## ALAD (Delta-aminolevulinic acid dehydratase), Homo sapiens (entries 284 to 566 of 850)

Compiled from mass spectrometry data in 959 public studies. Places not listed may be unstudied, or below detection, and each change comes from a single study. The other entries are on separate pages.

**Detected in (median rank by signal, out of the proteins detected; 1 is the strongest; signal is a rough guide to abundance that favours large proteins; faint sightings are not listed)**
• dental plaque (microbial community with Homo sapiens); rank 1400 of 2500 (1 study)
• cardiac endothelial cells; rank 2600 of 8400 (1 study)
• RPE1 cells; rank 2000 of 4600 (3 studies, 1700 to 2400)
• esophageal epithelium; rank 1400 of 2500 (1 study)
• ALL-SIL cells; rank 1700 of 3300 (1 study)
• THP-1 cells (Homo sapiens with Semliki Forest virus); rank 2000 of 4900 (1 study)
• ileum; rank 1700 of 3500 (1 study)
• CD8+ T cells; rank 1500 of 2600 (1 study)
• testis; rank 2200 of 5700 (1 study)
• MM.1S cells; rank 2300 of 6400 (6 studies, 1700 to 3700)
• olfactory mucosa; rank 1700 of 3300 (1 study)
• air-liquid interface bronchial epithelial cultures (Homo sapiens with Rhinovirus C); rank 1300 of 1900 (1 study)
• skin fibroblasts; rank 1900 of 4400 (7 studies, 1300 to 3700)
• liver endothelial cells; rank 2700 of 8400 (1 study)
• LS180 cells; rank 3100 of 11000 (1 study)
• internal thoracic artery endothelial cells; rank 1600 of 3000 (1 study)
• microglia; rank 2500 of 7200 (1 study)
• MV4-11 cells; rank 2500 of 7000 (4 studies, 1900 to 3000)
• melanoma tumor; rank 1600 of 2700 (1 study)
• iPSC-derived midbrain dopaminergic neurons; rank 2500 of 6800 (2 studies, 1800 to 3100)
• KGN cells; rank 2000 of 4600 (2 studies, 1700 to 2300)
• glioblastoma stem cells; rank 1800 of 3400 (1 study)
• Caco-2 cells; rank 2200 of 5200 (5 studies, 1600 to 4600)
• urine; rank 1500 of 2400 (2 studies)
• pancreatic ductal adenocarcinoma xenograft (Homo sapiens with Mus musculus); rank 1600 of 2800 (1 study)
• cortical organoids; rank 2100 of 4800 (1 study)
• OCI-AML5 cells; rank 2300 of 5900 (1 study)
• DU145 cells; rank 2400 of 6200 (2 studies, 1600 to 3200)
• 3D bone model; rank 1800 of 3300 (1 study)
• PNT1A cells; rank 2200 of 5300 (1 study)
• tumor interstitial fluid; rank 1500 of 2200 (1 study)
• midbrain organoids; rank 2400 of 6300 (1 study)
• SET-2 cells; rank 2400 of 5900 (1 study)
• iPSC-derived dopaminergic neurons; rank 2900 of 8800 (1 study)
• LS1034 cells; rank 2700 of 7900 (1 study)
• coronary artery endothelial cells; rank 2100 of 4700 (3 studies, 1500 to 2500)
• U251 cells; rank 2500 of 6600 (2 studies, 1300 to 3700)
• dental pulp stem cells; rank 2100 of 4400 (1 study)
• prostate tumor orthograft (Homo sapiens with Mus musculus); rank 1600 of 2700 (1 study)
• HUVEC; rank 2700 of 7500 (4 studies, 2300 to 3300)
• pancreatic cancer cell lines; rank 1900 of 3500 (1 study)
• dermal lymphatic endothelial cells; rank 2200 of 4600 (1 study)
• colon goblet cells; rank 2600 of 6800 (1 study)
• trophoblast stem cells; rank 2300 of 5200 (2 studies, 1800 to 2800)
• activated CD4+ T cells; rank 1900 of 3400 (1 study)
• Hs 578T cells; rank 2400 of 5500 (1 study)
• PC-3 cells; rank 2600 of 6600 (8 studies, middle half 2400 to 3000)
• monocytes; rank 1800 of 3000 (3 studies, 780 to 1900)
• OCI-AML3 cells; rank 2100 of 4300 (3 studies, 1700 to 2600)
• TEX cells; rank 2700 of 6800 (1 study)
• hESC-derived organoids; rank 2700 of 7200 (1 study)
• U-87 MG cells; rank 2800 of 7400 (3 studies, 1900 to 3600)
• umbilical vein endothelial cells; rank 2500 of 5900 (3 studies, 2300 to 2900)
• HSB-2 cells; rank 1900 of 3300 (1 study)
• T24 cells; rank 2500 of 5700 (3 studies, 1600 to 3600)
• BeWo b30 cells; rank 2100 of 4000 (1 study)
• monocytes (Homo sapiens with Zika virus); rank 1700 of 2800 (1 study)
• CD8+ T cell clones; rank 1700 of 2800 (1 study)
• lung endothelial cells; rank 3000 of 8500 (1 study)
• JeKo-1 cells; rank 2400 of 5500 (1 study)
• Caco-2 cells (Homo sapiens with Severe acute respiratory syndrome coronavirus 2); rank 2300 of 4900 (3 studies, 2100 to 4000)
• MOLM-13 cells; rank 2500 of 5800 (3 studies, 1500 to 3000)
• THP-1 cells (Homo sapiens with Mycobacterium marinum); rank 1800 of 3100 (1 study)
• hepatocyte-like cells; rank 1900 of 3300 (1 study)
• iPSC-derived retinal pigment epithelium; rank 2900 of 7600 (1 study)
• iPSC-derived cardiomyocytes; rank 2300 of 4900 (4 studies, 1500 to 5200)
• bone marrow mesenchymal stem cells; rank 2100 of 4000 (1 study)
• nasal epithelium ALI culture (Homo sapiens with Severe acute respiratory syndrome coronavirus 2); rank 2200 of 4300 (1 study)
• HepG2 cells; rank 2700 of 6400 (18 studies, middle half 2200 to 3100)
• fibroblasts (Homo sapiens with Murine respirovirus); rank 2800 of 7300 (1 study)
• Mono-Mac-6 cells; rank 2600 of 6000 (1 study)
• teratoma; rank 1900 of 3400 (1 study)
• spleen; rank 1900 of 3200 (1 study)
• HFFF-TERT fibroblasts; rank 2800 of 6900 (2 studies, 2100 to 3400)
• BT-20 cells; rank 2600 of 6000 (2 studies, 970 to 4200)
• nasal epithelium ALI culture; rank 2200 of 4300 (1 study)
• aortic endothelial cells; rank 3100 of 8600 (1 study)
• temporal cortex; rank 2400 of 5300 (1 study)
• brown adipocytes; rank 1800 of 3100 (1 study)
• SK-MEL-2 cells; rank 3000 of 8000 (1 study)
• MM6 cells; rank 2600 of 5900 (1 study)
• HaCaT cells; rank 2900 of 7500 (4 studies, 1500 to 4400)
• SeAx cells; rank 2000 of 3500 (1 study)
• pancreatic tumor epithelium; rank 1900 of 3200 (1 study)
• OE19 cells; rank 1900 of 3200 (1 study)
• Ishikawa cells; rank 2500 of 5400 (2 studies)
• EA.hy926 cells; rank 3000 of 7900 (2 studies, 2900 to 3100)
• HFF-1 cells (Homo sapiens with Human betaherpesvirus 5); rank 2400 of 5100 (1 study)
• iPSC-derived astrocytes; rank 2800 of 6900 (2 studies, 2700 to 2900)
• Tig120 fibroblasts; rank 2000 of 3500 (1 study)
• A375 cells; rank 2700 of 6200 (9 studies, middle half 2400 to 3100)
• LOUCY cells; rank 2100 of 3600 (1 study)
• THP-1 cells; rank 2700 of 6000 (11 studies, middle half 1800 to 3600)
• skeletal muscle myotubes; rank 2100 of 3600 (1 study)
• NCI-H660 cells; rank 3400 of 9500 (1 study)
• MDA-MB-468 cells; rank 3200 of 8800 (2 studies, 3100 to 3300)
• T cells; rank 2000 of 3500 (2 studies, 1600 to 2400)
• Huh7 cells; rank 3300 of 9000 (4 studies, 2500 to 4100)
• HFFF-TERT fibroblasts (Homo sapiens with Vaccinia virus); rank 2900 of 6900 (2 studies, 2200 to 3600)
• fibroblasts; rank 2900 of 6800 (5 studies, 1600 to 3600)
• lung microvascular endothelial cells; rank 2400 of 4600 (1 study)
• T47D cells; rank 2400 of 4800 (7 studies, 1100 to 2900)
• WM239A cells; rank 3000 of 7200 (1 study)
• hTERT RPE-1 cells; rank 2700 of 6100 (2 studies, 2300 to 3200)
• Jurkat cells; rank 2900 of 6800 (11 studies, middle half 2300 to 3200)
• H1299 cells; rank 3000 of 7300 (3 studies, 2700 to 4500)
• BT-549 cells; rank 3000 of 7000 (3 studies, 2300 to 3000)
• MDA-MB-231 cells; rank 2600 of 5600 (18 studies, middle half 2000 to 3100)
• pluripotent stem cells; rank 2700 of 5600 (1 study)
• myotubes; rank 2400 of 4800 (1 study)
• mammary epithelial and breast cancer cell lines; rank 2300 of 4300 (1 study)
• thymus; rank 2000 of 3100 (1 study)
• kidney endothelial cells; rank 3300 of 8500 (1 study)
• pancreatic neuroendocrine neoplasm; rank 3000 of 7000 (1 study)
• colorectal adenoma; rank 2600 of 5200 (2 studies)
• LNCaP cells; rank 2900 of 6400 (4 studies, 2100 to 4000)
• OE33 cells; rank 2200 of 3700 (1 study)
• cardiac organoids; rank 2600 of 5200 (2 studies, 2200 to 3100)
• Huh-7 Lunet cells; rank 1900 of 2700 (1 study)
• BT-474 cells; rank 2800 of 6100 (3 studies, 2400 to 3100)
• mature monocyte-derived dendritic cells (Homo sapiens with human herpesvirus 2); rank 2200 of 3800 (1 study)
• ML-2 cells; rank 2800 of 5800 (1 study)
• DAOY cells; rank 2800 of 5900 (2 studies, 2500 to 3200)
• intermediate monocytes; rank 2300 of 4100 (1 study)
• LP-1 cells; rank 3300 of 8100 (1 study)
• pericytes; rank 3000 of 6500 (1 study)
• epidermis of skin equivalent; rank 2200 of 3700 (1 study)
• induced neurons; rank 3200 of 7600 (3 studies, 2800 to 4800)
• liver sinusoidal endothelial cells; rank 3100 of 6800 (1 study)
• skin-derived mast cells; rank 2400 of 4100 (1 study)
• NCI-H1975 cells; rank 2800 of 5500 (2 studies, 1900 to 3700)
• stem cell-derived cardiomyocyte aggregates; rank 2300 of 4000 (1 study)
• renal proximal tubular epithelial cells (Homo sapiens with BK polyomavirus); rank 3000 of 6400 (1 study)
• CCRF-CEM cells; rank 2300 of 3600 (1 study)
• LS174T cells; rank 2900 of 6000 (1 study)
• AsPC-1 cells; rank 2400 of 4000 (1 study)
• BxPC-3 cells; rank 2200 of 3400 (2 studies)
• Huh7 cells (Homo sapiens with Severe acute respiratory syndrome coronavirus 2); rank 2400 of 4200 (1 study)
• diffuse intrinsic pontine glioma cells; rank 2200 of 3300 (1 study)
• mature monocyte-derived dendritic cells (Homo sapiens with human herpesvirus 1); rank 2300 of 3800 (1 study)
• A-498 cells; rank 3200 of 7400 (1 study)
• MCF10A cells; rank 3500 of 8400 (2 studies, 2600 to 4300)
• UT-7 cells; rank 2900 of 5900 (1 study)
• DKFZ-BT40 cells; rank 2800 of 5600 (1 study)
• kidney organoids; rank 2400 of 3800 (2 studies, 1800 to 2900)
• brain endothelial cells; rank 3500 of 8500 (1 study)
• bone marrow mesenchymal progenitor cells; rank 2200 of 3500 (1 study)
• myoblasts; rank 2200 of 3400 (1 study)
• glioma stem cells; rank 3500 of 8500 (2 studies, 3400 to 3600)
• renal proximal tubular epithelial cells; rank 3100 of 6400 (1 study)
• NB1 cells; rank 3500 of 8300 (2 studies, 2400 to 4700)
• transplanted colon organoids; rank 2700 of 4700 (1 study)
• HEK293 cells; rank 3500 of 8100 (15 studies, middle half 3300 to 4500)
• AC16 cells; rank 3100 of 6500 (2 studies, 3000 to 3300)
• MCF7 and T47D cells; rank 3400 of 7400 (1 study)
• EOL-1 cells; rank 3000 of 5900 (1 study)
• placenta barrier model; rank 3300 of 7000 (1 study)
• RKO cells; rank 3400 of 7300 (2 studies, 2900 to 3900)
• MFM223 and MDA-MB-231 cells; rank 3300 of 6900 (1 study)
• myoblasts (Homo sapiens with Zika virus); rank 2300 of 3300 (1 study)
• LNCaP AI cells; rank 3300 of 6700 (1 study)
• AMO-1 cells; rank 2900 of 5300 (1 study)
• H4 cells; rank 2900 of 5100 (1 study)
• foreskin fibroblasts; rank 2900 of 5100 (2 studies, 1300 to 4400)
• 22Rv1 cells; rank 2900 of 5200 (3 studies, 2400 to 3400)
• DKFZ-BT66 cells; rank 3000 of 5700 (1 study)
• pericytes (Homo sapiens with Human immunodeficiency virus 1 with Severe acute respiratory syndrome coronavirus 2); rank 3300 of 6500 (1 study)
• KARPAS-45 cells; rank 2300 of 3400 (1 study)
• hepatic stellate cells; rank 3200 of 6400 (1 study)
• SUM159PT cells; rank 3000 of 5600 (4 studies, 2100 to 3200)
• CD4+ CAR-T cells; rank 2900 of 5100 (1 study)
• aortic smooth muscle cells; rank 3000 of 5300 (1 study)
• A375R cells; rank 3100 of 5600 (1 study)
• pericytes (Homo sapiens with Severe acute respiratory syndrome coronavirus 2); rank 3300 of 6500 (1 study)
• MOLT-4 cells; rank 3100 of 5600 (2 studies, 3000 to 3100)
• A1847 cells; rank 2700 of 4400 (1 study)
• GAMG cells; rank 3400 of 7000 (2 studies, 3000 to 3900)
• stem cell-derived islets; rank 2800 of 4700 (1 study)
• LGG275 astrocytoma cells; rank 3000 of 5300 (1 study)
• IMR-90 cells; rank 3600 of 7500 (1 study)
• prostate cancer cells; rank 4100 of 9600 (1 study)
• brain microvascular endothelial cells; rank 3000 of 5100 (4 studies, 2500 to 5200)
• colorectal cancer organoids; rank 3300 of 6200 (3 studies, 1200 to 3500)
• cerebral organoids; rank 3600 of 7200 (4 studies, 1100 to 4100)
• SW1463 cells; rank 3900 of 8600 (1 study)
• MD55A3 cells; rank 3700 of 7700 (1 study)
• NCI-H929 cells; rank 3900 of 8500 (1 study)
• SK-N-SH cells (Homo sapiens with Severe acute respiratory syndrome coronavirus 2); rank 2900 of 4600 (1 study)
• MelJuSo cells; rank 3500 of 6700 (1 study)
• endothelial cells; rank 2800 of 4300 (1 study)
• ARPE-19 cells; rank 3500 of 6600 (2 studies, 2900 to 4100)
• MRC-5 cells (Homo sapiens with Simian adenovirus Y25 with Severe acute respiratory syndrome coronavirus 2); rank 3300 of 5900 (1 study)
• tumor; rank 3400 of 6200 (1 study)
• VL-17A cells; rank 3400 of 6100 (1 study)
• MRC-5 cells; rank 3300 of 5900 (1 study)
• patient-derived glioblastoma cells; rank 2800 of 4100 (1 study)
• HMy2.C1R cells; rank 3800 of 7700 (1 study)
• WaGa cells (Homo sapiens with Merkel cell polyomavirus); rank 2800 of 4200 (1 study)
• OVCAR-8 cells; rank 3500 of 6300 (2 studies, 3000 to 4000)
• QBI-293 cells; rank 3600 of 7000 (1 study)
• iPSC-derived neuronal cells; rank 3800 of 7600 (1 study)
• SIG-M5 cells; rank 3400 of 5800 (1 study)
• ovarian carcinoma; rank 2900 of 4400 (1 study)
• T-ALL cells; rank 3800 of 7500 (1 study)
• dermal microvascular endothelial cells; rank 3600 of 6700 (2 studies, 2500 to 4700)
• HEK293T cells; rank 3700 of 7000 (17 studies, middle half 3000 to 4100)
• MEG-01 cells; rank 3800 of 7300 (2 studies, 2700 to 4800)
• VCaP cells; rank 3700 of 7100 (1 study)
• trophectoderm-like cells; rank 4100 of 8600 (1 study)
• SK-BR-3 cells; rank 3400 of 5700 (2 studies, 3200 to 3500)
• pancreatic stellate cells; rank 2900 of 4200 (1 study)
• RS4;11 cells; rank 3400 of 5800 (1 study)
• 143B cells; rank 3000 of 4500 (1 study)
• SH-SY5Y cells; rank 4300 of 8900 (4 studies, 3300 to 5700)
• SK-N-BE(2) cells; rank 3900 of 7600 (1 study)
• MDA-MB-231-LM2 cells; rank 3400 of 5600 (1 study)
• NB4 cells; rank 3200 of 4900 (2 studies, 2400 to 3900)
• KURAMOCHI cells; rank 3200 of 5100 (1 study)
• OCI-Ly1 cells; rank 4100 of 7900 (1 study)
• Merkel cell carcinoma xenograft tumor (Homo sapiens with Mus musculus); rank 4700 of 11000 (1 study)
• NCI-H2030 cells; rank 3700 of 6500 (2 studies, 3200 to 4200)
• Calu-3 cells (Homo sapiens with Severe acute respiratory syndrome coronavirus 2); rank 4000 of 7400 (4 studies, 2700 to 4400)
• HLE-B3 cells; rank 3100 of 4600 (1 study)
• NALM-6 cells; rank 4200 of 8100 (1 study)
• U1 cells (Homo sapiens with Human immunodeficiency virus 1); rank 3700 of 6400 (1 study)
• Ewing sarcoma xenograft tumors (Homo sapiens with Mus musculus); rank 3500 of 5600 (1 study)
• CaOV3 cells; rank 3300 of 5000 (1 study)
• bladder cancer cell lines; rank 3300 of 4900 (1 study)
• iPSC-derived cortical neurons; rank 3200 of 4600 (1 study)
• Huh7 cells (Homo sapiens with SARS coronavirus); rank 3800 of 6500 (1 study)
• neurons; rank 3600 of 5800 (1 study)
• DLD-1 cells; rank 4500 of 8900 (3 studies, 2400 to 5500)
• HEL92.1.7 cells; rank 3600 of 5800 (1 study)
• OCI-AML2 cells; rank 3700 of 6100 (1 study)
• COR-L24 cells; rank 4400 of 8500 (1 study)
• KM12C cells; rank 3900 of 6800 (1 study)
• A549 cells (Homo sapiens with Influenza B virus); rank 3500 of 5300 (1 study)
• U937 cells; rank 3800 of 6400 (1 study)
• K029A cells; rank 3800 of 6300 (1 study)
• SK-MEL-147 cells; rank 4300 of 8000 (1 study)
• induced hepatocytes; rank 3700 of 5900 (1 study)
• PL-21 cells; rank 3700 of 5700 (1 study)
• PSN1 cells; rank 4600 of 8900 (1 study)
• K562 cells; rank 4100 of 7200 (10 studies, middle half 3800 to 4700)
• pancreatic cancer cells; rank 4100 of 7000 (2 studies, 4000 to 4100)
• fibroblasts (Homo sapiens with human cytomegalovirus); rank 4000 of 6600 (1 study)
• KM12L4a cells; rank 3700 of 5600 (1 study)
• brain organoids (Homo sapiens with Oropouche virus); rank 3600 of 5200 (1 study)
• double-positive cells; rank 3700 of 5800 (1 study)
• A2780 cells; rank 4300 of 7600 (2 studies, 3800 to 4800)
• Huh7 cells (Homo sapiens with MERS coronavirus); rank 4100 of 6900 (1 study)
• fibroblasts (Homo sapiens with Human betaherpesvirus 5); rank 4100 of 6900 (1 study)
• KM12SM cells; rank 4100 of 6700 (1 study)
• LM2 cells; rank 4300 of 7400 (1 study)
• low-grade serous ovarian carcinoma cell lines; rank 3700 of 5500 (1 study)
• RC-K8 cells; rank 4400 of 7800 (1 study)
• SKOV3-IP1 cells; rank 4000 of 6300 (1 study)
• hippocampal graft (Homo sapiens with Mus musculus); rank 4400 of 7600 (1 study)
• kidney tubular epithelial cells; rank 4800 of 9200 (1 study)
• HT-1080 cells; rank 4600 of 8200 (3 studies, 2100 to 5000)
• HEK293 Flp-In cells; rank 4600 of 8400 (1 study)
• 1BR3-hTERT cells; rank 4300 of 7400 (1 study)
• SW480 cells; rank 4700 of 8500 (3 studies, 3000 to 5400)
• neural progenitor cells; rank 4100 of 6700 (2 studies, 3300 to 5000)
• A549 cells; rank 4400 of 7500 (11 studies, middle half 3400 to 4800)
• Ramos cells; rank 4200 of 6700 (2 studies, 3600 to 4800)
• iPSC-derived neurons; rank 4400 of 7500 (4 studies, 3300 to 4800)
• GP2d cells; rank 4200 of 6700 (1 study)
• MIA PaCa-2 cells; rank 4700 of 8600 (1 study)
• cancer cell lines; rank 4400 of 7300 (1 study)
• Kasumi-1 cells; rank 4000 of 5900 (1 study)
• HaCaT cells (Homo sapiens with Human alphaherpesvirus 1); rank 4200 of 6600 (1 study)
• luminal progenitor cells; rank 4000 of 5800 (1 study)
• iPSC-derived astrocytes (Homo sapiens with JC polyomavirus); rank 4500 of 7600 (1 study)
• KG-1a cells; rank 4000 of 6000 (1 study)
• HL-60 cells; rank 4000 of 5900 (1 study)
• U2OS cells; rank 4500 of 7400 (9 studies, middle half 3000 to 4600)
• SNU-C5 cells (Homo sapiens with Escherichia coli); rank 5000 of 9100 (1 study)
• JJN-3 cells; rank 4800 of 8400 (1 study)
• embryoid bodies; rank 5100 of 9500 (1 study)
• NCI-H292 cells; rank 4100 of 6000 (1 study)
• HUVEC-CS cells; rank 4100 of 5900 (1 study)
• SNU-C5 cells; rank 4700 of 8000 (1 study)